Title: Central carbon metabolites in a highly drug-resistant Mycobacterium tuberculosis strain grown on filters

A Mycobacterium tuberculosis strain described as totally drug-resistant, meaning resistant to essentially all first- and second-line drugs tested, was grown on agar-supported filters to mid-log phase. Polar metabolites were extracted in cold solvent and measured by reversed-phase LC-MS in negative ion mode.

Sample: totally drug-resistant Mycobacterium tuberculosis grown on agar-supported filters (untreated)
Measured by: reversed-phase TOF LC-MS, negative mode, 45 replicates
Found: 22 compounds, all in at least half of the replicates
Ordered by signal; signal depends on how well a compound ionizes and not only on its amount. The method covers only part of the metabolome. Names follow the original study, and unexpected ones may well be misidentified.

Citric acid
Glucose
cis-Aconitic acid
Hexose phosphate
2-Acetolactic acid
Fumaric acid
Succinic acid
Malic acid
Pyruvic acid
Methylmaleic acid
Tartronic semialdehyde
Lactic acid
Dimethylmalic acid
2-Oxobutyric acid
Succinic semialdehyde
Isopropylmalic acid
Sedoheptulose 7-phosphate
3-Methyl-2-oxobutyric acid
Methylcitric acid
N-Acetylglucosamine 6-phosphate
N-Acetylglucosamine 1-phosphate
Lactaldehyde

Citrate is the most intense metabolite, followed by glucose, cis-aconitate, hexose phosphates and 2-acetolactate. Intensities reflect ionization efficiency as well as amount, and same-mass isomers are not resolved.